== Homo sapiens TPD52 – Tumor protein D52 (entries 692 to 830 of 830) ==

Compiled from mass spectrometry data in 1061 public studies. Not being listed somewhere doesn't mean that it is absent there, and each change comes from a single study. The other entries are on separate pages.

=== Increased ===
  day 17 of differentiation vs day 0 [human induced pluripotent stem cells differentiated into keratinocytes in culture]: 1.7-fold (n=5)
  day 7 of neuronal differentiation vs undifferentiated iPSCs [human KOLF2.1J iPSCs differentiated into neurons in culture]: 1.9-fold (n=5)
  day 10 of neuronal differentiation vs undifferentiated iPSCs [human KOLF2.1J iPSCs differentiated into neurons in culture]: 4.1-fold (n=5)
  day 14 of neuronal differentiation vs undifferentiated iPSCs [human KOLF2.1J iPSCs differentiated into neurons in culture]: 5.2-fold (n=5)
  day 21 of neuronal differentiation vs undifferentiated iPSCs [human KOLF2.1J iPSCs differentiated into neurons in culture]: 4.8-fold (n=5)
  day 28 of neuronal differentiation vs undifferentiated iPSCs [human KOLF2.1J iPSCs differentiated into neurons in culture]: 3.8-fold (n=5)
  HSV-1 (MOI 1, 5 days) vs mock infection [human iPSC-derived (KOLF2.1J) neurons differentiated for 21 days]: 1.9-fold (n=3)
  day 13 of differentiation vs day 0 iPSCs [human Ff-I01 iPSCs differentiated into hepatocyte-like cells in 2D culture]: 1.3-fold (n=3)
  day 17 of differentiation vs day 0 iPSCs [human Ff-I01 iPSCs differentiated into hepatocyte-like cells in 2D culture]: 1.6-fold (n=2)
  day 21 of differentiation vs day 0 iPSCs [human Ff-I01 iPSCs differentiated into hepatocyte-like cells in 2D culture]: 1.7-fold (n=3)
  basal-out suspension culture vs Matrigel culture, both in differentiation medium for 6 days [human jejunal enteroids derived from adult stem cells]: 1.9-fold (n=4)
  apical-out suspension culture vs Matrigel culture, both in differentiation medium for 6 days [human jejunal enteroids derived from adult stem cells]: 1.8-fold (n=4)
  imatinib-resistant ImR vs parental K562, both drug-free [human K562 chronic myeloid leukemia cells and their imatinib-resistant derivative ImR]: 5.3-fold (n=4)
  chromophobe renal cell carcinoma tumour vs adjacent healthy kidney tissue [adjacent non-tumour kidney tissue from patients with chromophobe renal cell carcinoma]: 2-fold (n=10)
  differentiation day 1 (24 h) vs proliferating myoblasts (day -1) [immortalized human KM155C25 skeletal muscle satellite cells]: 2.8-fold (n=3)
  differentiation day 2 (48 h) vs proliferating myoblasts (day -1) [immortalized human KM155C25 skeletal muscle satellite cells]: 3.2-fold (n=3)
  differentiation day 3 (72 h) vs proliferating myoblasts (day -1) [immortalized human KM155C25 skeletal muscle satellite cells]: 3.8-fold (n=3)
  differentiation day 4 (96 h) vs proliferating myoblasts (day -1) [immortalized human KM155C25 skeletal muscle satellite cells]: 3.6-fold (n=3)
  hepatocellular carcinoma tumor vs adjacent non-tumor tissue [liver tissue from patients with hepatocellular carcinoma]: 1.5-fold (n=124)
  hepatocellular carcinoma tumor vs matched adjacent non-tumor tissue [liver tissue of hepatocellular carcinoma patients]: 1.8-fold (n=8)
  lymphocyte-rich hepatocellular carcinoma vs adjacent normal tissue [formalin-fixed paraffin-embedded liver tissue from patients with hepatocellular carcinoma]: 3.1-fold (n=13)
  LNCaP prostate cancer cells vs benign RWPE-1 cells, both in MEM [human LNCaP prostate cancer cells vs human RWPE-1 benign prostate epithelial cells]: 2.6-fold (n=3)
  10 nM R1881 vs ethanol vehicle [human LNCaP cells grown in charcoal-stripped serum medium]: 1.9-fold (n=3)
  day 15 of differentiation vs day 0, wild type [human LUHMES cells differentiated towards neurons in culture]: 5-fold (n=3)
  lung adenocarcinoma vs matched adjacent normal lung [surgically resected lung tissue from lung adenocarcinoma patients]: 2.4-fold (n=22)
  lung tumor vs normal tumor-adjacent tissue [lung tissue of non-small cell lung cancer patients]: 1.7-fold (n=25)
  tamoxifen-resistant (TAMR) vs parental, both serum-starved and unstimulated [human MCF7 breast cancer cells]: 1.6-fold (n=3)
  cisplatin-resistant vs cisplatin-sensitive [human MDA-MB-231 triple-negative breast cancer cells]: 1.6-fold (n=3)
  palbociclib (7 days) vs DMSO [serum-free culture medium of human MDA-MB-231 breast cancer cells]: 1.4-fold (n=3)
  Melbourne Medium vs conventional DMEM, both in 2D culture [human MDA-MB-231 breast cancer cells]: 1.9-fold (n=4)
  RMC-7977 (168 h) vs DMSO [human PANC-1 pancreatic cancer cells]: 1.7-fold (n=3)
  day 59 duct-like organoids vs day 13 pancreatic progenitors [pancreatic cells differentiated in vitro from human embryonic stem cell line HUES8]: 2-fold (n=3)
  PC3 prostate cancer cells vs benign RWPE-1 cells, both in MEM [human PC3 prostate cancer cells vs human RWPE-1 benign prostate epithelial cells]: 2-fold (n=3)
  doxycycline-induced EWSR1-FLI1 knockdown vs untreated [human RH-1 Ewing sarcoma cells with doxycycline-inducible EWSR1-FLI1 shRNA]: 1.7-fold (n=3)
  differentiated vs undifferentiated, wild type [human SH-SY5Y neuroblastoma cells]: 2.4-fold (n=3)
  ST8Sia2 siRNA silencing vs transfection reagent alone, both infected with T. cruzi [human SH-SY5Y neuroblastoma cells infected with Trypanosoma cruzi]: 1.6-fold (n=3)
  differentiation for 10 days vs undifferentiated, wild type [human SH-SY5Y neuroblastoma cells]: 2.3-fold (n=3)
  500 nM decitabine vs untreated [human SKOV3-IP1 ovarian cancer cells]: 1.6-fold (n=3)
  PRDX6 knockout vs wild type [human SNU475 hepatocarcinoma cells]: 2-fold (n=4)

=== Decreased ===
  PTGES3 CRISPRi knockdown vs control sgRNA [human 22Rv1 prostate cancer cells expressing CRISPRi]: 1.7-fold (n=3)
  NS1 G184R vs NS1 G184 virus (dsRNA-binding mutant, F103/M106 background) [human A549 cells]: 1.8-fold (n=6)
  KIF3A knockdown vs control siRNA [human BT-12 atypical teratoid/rhabdoid tumor cells]: 1.6-fold (n=4)
  BT-549 triple-negative breast cancer cells vs non-tumorigenic MCF-10A cells [human BT-549 breast cancer cells vs human MCF-10A breast epithelial cells]: 2.4-fold (n=9)
  ERRα shRNA knockdown vs control shRNA [human Caki-1 clear cell renal carcinoma cells]: 1.7-fold (n=3)
  embryoid bodies vs iPSCs [embryoid bodies differentiated from human hi12 iPSCs vs human hi12 induced pluripotent stem cells]: 1.5-fold (n=3)
  toxic epidermal necrolysis vs healthy skin [pan-cytokeratin-positive keratinocytes laser-microdissected from FFPE skin biopsies of people]: 1.9-fold (n=5)
  polychromatophilic stage vs late basophilic stage [FACS-sorted erythroid cells from in vitro differentiation of human CD34+ hematopoietic stem and progenitor cells]: 1.6-fold (n=4)
  gefitinib-resistant HCC827/GR vs parental HCC827 [human HCC827 lung adenocarcinoma cells]: 2.1-fold (n=3)
  CSC-enriched spheroids in serum-free 3D culture vs adherent parental cells in serum-containing medium [human HCT116 colorectal cancer cells]: 1.8-fold (n=3)
  MG132 vs DMSO in complete medium [human HEK293T cells]: 2.7-fold (n=4)
  day 4 vs day 0 of neuronal differentiation [H9 human embryonic stem cells differentiating into induced neurons by NGN2 induction]: 1.3-fold (n=2)
  day 6 vs day 0 of neuronal differentiation [H9 human embryonic stem cells differentiating into induced neurons by NGN2 induction]: 1.6-fold (n=2)
  day 8 vs day 0 of neuronal differentiation [H9 human embryonic stem cells differentiating into induced neurons by NGN2 induction]: 1.8-fold (n=2)
  day 10 vs day 0 of neuronal differentiation [H9 human embryonic stem cells differentiating into induced neurons by NGN2 induction]: 1.7-fold (n=2); this study has 2 more such comparisons
  day 60 vs day 5 of maturation, cTnC D65A mutant [human iPSC-derived cardiomyocytes]: quantified only in D65A day 5 (n=3)
  iPSC-derived endothelial cells (day 21) vs undifferentiated iPSCs [human iPSC-derived endothelial cells vs human induced pluripotent stem cells]: quantified only in iPSC (n=3)
  MALAT1 knockdown vs negative control [human LM3 hepatocellular carcinoma cells]: 1.5-fold (n=3)
  co-culture with MDA-MB-231 cells (24 h, Transwell) vs culture alone [human MCF7 breast cancer cells]: 1.4-fold (n=3)
  co-culture with neural progenitor cells vs spheroids alone [human MCF-7 breast cancer cells FACS-sorted from 3D spheroids]: 2-fold (n=4)
  acinar cell carcinoma vs normal [formalin-fixed paraffin-embedded pancreas tissue from people]: 1.6-fold (n=9)
  pancreatoblastoma vs normal [formalin-fixed paraffin-embedded pancreas tissue from people]: 3-fold (n=9)
  pancreatic ductal adenocarcinoma vs normal [formalin-fixed paraffin-embedded pancreas tissue from people]: 2.8-fold (n=9)
  day 3 vs day 0 of neuronal induction, 2D culture [human ReNcell neural stem cells differentiated into neurons]: 1.3-fold (n=2)
  day 8 vs day 0 of neuronal induction, 2D culture [human ReNcell neural stem cells differentiated into neurons]: 1.5-fold (n=2)
  day 18 vs day 0 of neuronal induction, 2D culture [human ReNcell neural stem cells differentiated into neurons]: 2.1-fold (n=2)
  day 3 vs day 0 of neuronal induction, 3D culture [human ReNcell neural stem cells differentiated into neurons]: 1.4-fold (n=2); this study has 2 more such comparisons
  48 h after enzymatic dissociation vs undissociated monolayer [human induced pluripotent stem cell-derived retinal pigment epithelium monolayers]: 1.3-fold (n=3)
  retinoic acid (7 days) vs vehicle [human SH-SY5Y neuroblastoma cells]: quantified only in vehicle 7 d (n=3)
  2 days after wounding vs 1 day after wounding [full-thickness skin biopsies from leg wounds of healthy older adults]: 1.8-fold (n=14)
  7 days after wounding vs 1 day after wounding [full-thickness skin biopsies from leg wounds of healthy older adults]: 1.8-fold (n=14)
  semantic dementia vs non-demented controls [laser-microdissected grey matter of temporal cortex from human post-mortem brain]: 1.6-fold (n=22)
  PMA-differentiated M0 macrophages vs undifferentiated THP-1 monocytes [PMA-differentiated human THP-1 macrophages vs human THP-1 cells]: 3.5-fold (n=3)
  MS chronic inactive lesion vs control white matter [laser-microdissected formalin-fixed post-mortem human brain tissue]: quantified only in control white matter (n=3)

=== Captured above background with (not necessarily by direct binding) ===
  CLN3-HA pull-down in complete medium vs control pull-down [anti-HA immunoprecipitates from human ARPE19 cells with doxycycline-inducible CLN3-HA]: quantified only in CLN3 basal (n=3)
  CLN3-HA pull-down under starvation vs control pull-down [anti-HA immunoprecipitates from human ARPE19 cells with doxycycline-inducible CLN3-HA]: quantified only in CLN3 starved (n=3)
  HA-miniTurboID-DPP9 S730A pull-down vs cells without bait, both with thapsigargin [streptavidin pull-downs of biotinylated proteins from human HEK293 DPP9 knockout Flp-In T-REx cells]: quantified only in mTB-DPP9 S730A bait (n=2)
  hydroxylamine-treated (S-palmitoylated protein enrichment) vs no hydroxylamine control [acyl-biotin exchange streptavidin pull-downs from human HEK293 cells]: quantified only in hydroxylamine (n=4)
  3D spheroids (tumor-initiating cell enriched) vs 2D culture [human L3.6pl pancreatic cancer cells]: 1.4-fold (n=2)
  BirA-KINDLIN3 vs wild type, both with biotin [streptavidin pull-downs from human NB4 promyelocytic leukemia cells differentiated with ATRA for 7 days]: quantified only in BirA-KINDLIN3 + biotin (n=3)
  StcE E447D pull-down vs unenriched lysate [StcE E447D mucin pull-downs from human OVCAR-3 ovarian cancer cell lysate vs human OVCAR-3 ovarian cancer cell lysate]: 15-fold (n=3)

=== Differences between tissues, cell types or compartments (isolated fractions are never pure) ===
  embryonal carcinoma cells vs foreskin fibroblasts [Homo sapiens]: quantified only in EC cells (n=3)
  late vs early endosomes, infected without amphotericin B [Homo sapiens A549 cells]: 1.5-fold higher (n=3)
  density fraction 7 (mitochondria-enriched EVs) vs fraction 4 (endo-lysosomal-enriched EVs) [extracellular vesicles isolated by density gradient from postmortem brain tissue of individuals with Alzheimer's disease]: 1.8-fold lower (n=8)
  immune-enriched vs tumor-enriched cellular neighborhood [archival FFPE triple-negative breast cancer tissue, laser-microdissected cellular neighborhoods]: 1.7-fold lower (n=4)
  CAF secretome vs colorectal cancer cell secretome [Homo sapiens culture medium]: 1.7-fold lower (n=9)
  cancer-associated fibroblasts vs cancer cell lines [Homo sapiens]: 18-fold lower (n=3)
  MAIT cells vs non-MAIT CD3+ T cells [FACS-sorted T cell populations from peripheral blood of healthy adult volunteers]: 3.3-fold higher (n=3)
  MAIT cells vs non-MAIT CD8+ T cells [FACS-sorted T cell populations from peripheral blood of healthy adult volunteers]: 3.1-fold higher (n=3)
  CD8+ T cells vs B cells [Homo sapiens]: quantified only in B cells (n=4)
  isolated cerebral vessels vs bulk cortical tissue [cortical brain tissue of healthy adult humans]: 7.4-fold lower (n=4)
  nucleus vs cytoplasm in mock-infected cells [Homo sapiens cultured cells]: 32-fold lower (n=4)
  cultured fibroblasts vs cultured keratinocytes [Homo sapiens]: quantified only in keratinocytes (n=5)
  embryonic stem cells vs foreskin fibroblasts [Homo sapiens]: quantified only in hESCs (n=3)
  FOXJ1-positive vs FOXJ1-negative epithelium [laser-microdissected epithelial cells from human fallopian tube lesions and high-grade serous carcinoma]: 2.6-fold lower (n=25)
  fibroblasts vs iPSCs [Homo sapiens]: 3.5-fold lower (n=3)
  immortalized HCMEC/D3 cells vs primary HBMVEC [Homo sapiens]: 13-fold lower (n=3)
  HepG2 cells vs PH5CH hepatocytes [Homo sapiens]: 1.8-fold lower (n=3)
  HT-29 cells vs iPSCs [Homo sapiens]: 3-fold higher (n=3)
  neurites vs somata, wild-type ZNF804A [Homo sapiens iPSC-derived cortical neurons]: 2.3-fold higher (n=5)
  KURAMOCHI vs OVSAHO cells [Homo sapiens]: 1.7-fold higher (n=6)
  KURAMOCHI vs NIHOVCAR3 cells [Homo sapiens]: 1.6-fold higher (n=6)
  KURAMOCHI vs CAOV3 cells [Homo sapiens]: 1.8-fold higher (n=6)
  liver sinusoidal endothelial cells vs hepatocytes [Homo sapiens]: 28-fold lower (n=3)
  MCF-7 vs HEK293 cells [Homo sapiens]: 3-fold higher (n=3)
  MoVes vs small EVs [extracellular vesicles from human MDA-MB-231 breast cancer cells]: 1.7-fold higher (n=3)
  nucleus vs whole cell input [human neural stem cells]: 3.2-fold lower (n=4)
  nucleus vs cytosol [human neural stem cells]: 3.8-fold lower (n=4)
  islets vs exocrine tissue, non-pregnant [Homo sapiens]: 1.9-fold higher (n=6)
  stroma vs tumor epithelium [Homo sapiens]: 5.8-fold lower (n=15)
  RKO cells vs iPSCs [Homo sapiens]: 2.1-fold higher (n=3)

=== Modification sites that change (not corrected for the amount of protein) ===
  K100 GlyGly(K) remnant of ubiquitin and ISG15 conjugation (P55327): ISG15 knockdown vs control [lipid droplets isolated from oleic acid-treated, Mycobacterium tuberculosis-infected human THP-1 macrophages]: quantified only in ISG15 knockdown (n=3)
  K102 acetylation (P55327): HDAC3 knockout with catalytically inactive HDAC3 vs wild type [human HAP1 cells]: 1.9-fold lower (n=3)
  K120 acetylation (P55327): HDAC3 knockout with catalytically inactive HDAC3 vs wild type [human HAP1 cells]: 2.3-fold lower (n=3)
  K180 acetylation (P55327): HDAC3 knockout with catalytically inactive HDAC3 vs wild type [human HAP1 cells]: 1.6-fold lower (n=3)
  K185 acetylation (P55327): HDAC3 knockout with catalytically inactive HDAC3 vs wild type [human HAP1 cells]: 2-fold lower (n=3)
  S115 phosphorylation (P55327): 30 min anti-IgM stimulation vs unstimulated, both with DMSO solvent [human BL-2 Burkitt lymphoma cells]: 3.6-fold higher (n=2)
  S144 phosphorylation (P55327): 10% serum (10 min) vs untreated [human HaCaT cells]: 2.6-fold higher (n=4)
  S156 phosphorylation (P55327): vvDD-IL2 vaccinia virus infection vs mock [human PANC-1 pancreatic carcinoma cells]: 1.4-fold higher (n=4)
  S159 phosphorylation (P55327): 10% serum (10 min) vs untreated [human BT-474 cells]: 2.5-fold lower (n=4)
  S159 phosphorylation (P55327): okadaic acid vs untreated [human retinal pigment epithelial cells]: 1.9-fold higher (n=3)
  S159 phosphorylation (P55327): DYRK1B-SFB overexpression (doxycycline, 36 h) vs DYRK1B control line [human RPE1 epithelial cells]: 2.3-fold higher (n=2)
  S171 phosphorylation (P55327): 30 min anti-IgM stimulation vs unstimulated, both with DMSO solvent [human BL-2 Burkitt lymphoma cells]: 3.8-fold higher (n=2)
  S171 phosphorylation (P55327): activation for 15 min vs unstimulated [human Jurkat T cells]: 3.4-fold higher (n=3)
  S171 phosphorylation (P55327): activation for 6 h vs unstimulated [human Jurkat T cells]: 2.9-fold higher (n=3)
  S171 phosphorylation (P55327): activation for 18 h vs unstimulated [human Jurkat T cells]: 2.4-fold higher (n=3)
  S171 phosphorylation (P55327): LB-100 (4 µM, 12 h) vs untreated [human SW-480 colorectal adenocarcinoma cells]: 2.5-fold higher (n=4)
  S176 phosphorylation (P55327): 30 min anti-IgM stimulation vs unstimulated, both with DMSO solvent [human BL-2 Burkitt lymphoma cells]: 4.1-fold lower (n=2)
  S176 phosphorylation (P55327): activation for 6 h vs unstimulated [human Jurkat T cells]: 1.7-fold higher (n=3)
  S176 phosphorylation (P55327): activation for 18 h vs unstimulated [human Jurkat T cells]: 2.1-fold higher (n=3)
  S176 phosphorylation (P55327): 500 nM HSND80 (4 h) vs DMSO [human MDA-MB-231 breast cancer cells]: 2-fold higher (n=4)
  S176 phosphorylation (P55327): 500 nM HSND80 (24 h) vs DMSO [human MDA-MB-231 breast cancer cells]: 6.6-fold higher (n=4)
  S176 phosphorylation (P55327): brigatinib (2.5 µM, 1 h) vs untreated [human OVCAR-8 ovarian cancer cells]: 4.6-fold lower (n=3)
  S176 phosphorylation (P55327): brigatinib (2.5 µM, 24 h) vs untreated [human OVCAR-8 ovarian cancer cells]: 3.5-fold lower (n=3)
  S176 phosphorylation (P55327): okadaic acid vs untreated [human retinal pigment epithelial cells]: 1.4-fold lower (n=3)
  S176 phosphorylation (P55327): ionizing irradiation vs untreated, RNA-Bee lysis [human U2OS osteosarcoma cells]: 1.7-fold lower (n=3)
  S36 phosphorylation (P55327): bFGF (50 ng/ml, 5 min) vs PBS, both with DMSO pretreatment [human D425 medulloblastoma cells]: 1.4-fold lower (n=3)
  S36 phosphorylation (P55327): bFGF (50 ng/ml, 5 min) vs PBS, both with Prostetin pretreatment [human D425 medulloblastoma cells]: 1.6-fold lower (n=3)
  S40 phosphorylation (P55327): long-term oestrogen deprivation (LTED) vs estradiol-supplemented wild type [human MCF7 breast cancer cells]: 4.4-fold lower (n=3)
  Y136 phosphotyrosine (P55327): pirtobrutinib vs DMSO in BTK L528W cells [human TMD8 lymphoma cells expressing BTK]: 1.5-fold lower (n=3)